## Zhx3 (Zinc fingers and homeoboxes protein 3), Rattus norvegicus

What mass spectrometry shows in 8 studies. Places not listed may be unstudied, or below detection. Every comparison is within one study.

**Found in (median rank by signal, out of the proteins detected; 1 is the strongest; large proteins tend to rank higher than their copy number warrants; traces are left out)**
• INS-1 832/13 cells  rank 1800 of 3200 (1 study)
• INS-1E cells  rank 4000 of 10000 (1 study)
• INS-1 cells  rank 3100 of 5000 (1 study)
• kidney  rank 4400 of 7600 (2 studies)
• bone marrow mesenchymal stromal cells  rank 4600 of 7300 (1 study)
• heart  rank 4600 of 6700 (1 study)

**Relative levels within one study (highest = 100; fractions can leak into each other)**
• fractions of INS-1E cells: cytoplasm 100, whole 90, membranes 64, nucleus 28

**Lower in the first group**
• thapsigargin 200 nM (24 h) vs untreated, in rat INS-1E insulinoma cells: 1.4-fold (n=2)

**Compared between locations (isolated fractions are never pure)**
• membrane fraction vs total lysate, in Rattus norvegicus INS-1E cells: 1.7-fold lower (n=3)
• nucleus vs total lysate, in Rattus norvegicus INS-1E cells: 3.4-fold lower (n=3)